CELE_Y55F3AR.2 Thioredoxin domain-containing protein in Caenorhabditis elegans

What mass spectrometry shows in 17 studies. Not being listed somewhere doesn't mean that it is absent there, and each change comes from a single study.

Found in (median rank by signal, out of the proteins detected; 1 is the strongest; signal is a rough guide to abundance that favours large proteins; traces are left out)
larva | no. 760 of 3300 (1 study)
dauer larva | no. 790 of 3100 (1 study)
whole animal | no. 1300 of 5500 (2 studies, 1300 to 1400)
whole body | no. 1600 of 5100 (4 studies, 1200 to 1900)
intestine | no. 1200 of 2100 (1 study)
whole organism | no. 1900 of 4300 (4 studies, 1100 to 2200)
young adult | no. 2100 of 5200 (2 studies, 1700 to 2500)

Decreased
adult day 5 vs adult day 1 [single whole adult Caenorhabditis elegans worms]: 1.6× (n=11)
UV-B (60 mJ/cm2, 6 h) vs mock treatment [whole L1 larvae of Caenorhabditis elegans (wild type N2)]: 1.7× (n=5)
UV-B (60 mJ/cm2, 6 h) vs mock treatment [whole L1 larvae of Caenorhabditis elegans lin-52(n771) mutants]: 1.7× (n=5)
added Sip1 vs no added chaperone [insoluble fraction of lysate from non-synchronized hsp-17 deletion Caenorhabditis elegans heated at 37 °C]: 2.4× (n=4)
daf-2(e1370) vs wild type, both at day 15 of adulthood [whole adult C. elegans worms]: 1.5× (n=4)

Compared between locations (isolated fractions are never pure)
gonad vs intestine, single-worm tissue [Caenorhabditis elegans]: 8.2× lower (n=6)
gonad vs intestine, tissue pooled from five worms [Caenorhabditis elegans]: 14× lower (n=4)
gonad vs intestine [Caenorhabditis elegans]: 11× lower (n=3)